== Arabidopsis thaliana At1g32220 – Uncharacterized protein At1g32220, chloroplastic ==

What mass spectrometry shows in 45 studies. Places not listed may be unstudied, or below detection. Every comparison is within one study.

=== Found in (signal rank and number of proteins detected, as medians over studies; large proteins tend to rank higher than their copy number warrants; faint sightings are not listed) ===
  shoot: #1100 of 5200 (4 studies, 970 to 2600)
  seed: #1400 of 7800 (1 study)
  seedling (Arabidopsis thaliana with Actinacidiphila cocklensis): #770 of 2400 (1 study)
  seedling (Arabidopsis thaliana with Actinacidiphila bryophytorum): #860 of 2400 (1 study)
  leaf: #920 of 2600 (11 studies, middle half 560 to 1300)
  seedling: #1300 of 4300 (13 studies, middle half 820 to 1600)
  rosette: #1700 of 3800 (3 studies, 950 to 1900)
  dry seed: #1800 of 2800 (1 study)
  whole plant: #2600 of 4900 (3 studies, 880 to 3900)
  cell suspension culture: #2700 of 4800 (1 study)
  leaf epidermis: #2400 of 3700 (1 study)
  cultured cells: #2400 of 3500 (1 study)
  root: #4800 of 7800 (2 studies, 4600 to 5000)

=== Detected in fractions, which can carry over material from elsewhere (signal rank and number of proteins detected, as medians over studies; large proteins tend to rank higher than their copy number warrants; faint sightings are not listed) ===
  shoot, thylakoids: #240 of 2600 (1 study)
  leaf, thylakoid membranes: #320 of 1600 (2 studies)
  chloroplasts: #510 of 3700 (1 study)

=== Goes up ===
  24 h white light vs 0 h (etiolated), in whole seedlings of Arabidopsis thaliana Col-0 grown 3 days in the dark: 2.3-fold (n=3)
  48 h white light vs 0 h (etiolated), in whole seedlings of Arabidopsis thaliana Col-0 grown 3 days in the dark: 4.1-fold (n=3)
  72 h white light vs 0 h (etiolated), in whole seedlings of Arabidopsis thaliana Col-0 grown 3 days in the dark: 7.4-fold (n=3)
  96 h white light vs 0 h (etiolated), in whole seedlings of Arabidopsis thaliana Col-0 grown 3 days in the dark: 7.4-fold (n=3)
  light-grown vs dark-grown, in Arabidopsis thaliana cell suspension cultures: 2.9-fold (n=4)
  nitrogen starvation vs control with nitrogen, in atg5 knockout, in Arabidopsis thaliana plants: 2.7-fold (n=4)

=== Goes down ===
  gun1-101 clpc1 double mutant (20 days) vs wild type (11 days), in seedlings of Arabidopsis thaliana Col-0: 2.1-fold (n=3)
  proUBQ10::sfGFP-MfnG (OMY-producing) vs wild type, in shoots of 14-day-old Arabidopsis thaliana seedlings grown on MS Gelzan plates: 2.1-fold (n=3)

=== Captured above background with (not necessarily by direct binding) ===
  GFP-FREE1 pull-down vs GFP alone, in anti-GFP pull-downs from Arabidopsis thaliana seedlings: quantified only in GFP-FREE1 (n=3)
  SWP73A-YFP pull-down vs YFP-only control, in anti-GFP pull-downs from three-week-old Arabidopsis thaliana plants: 2.5-fold (n=6)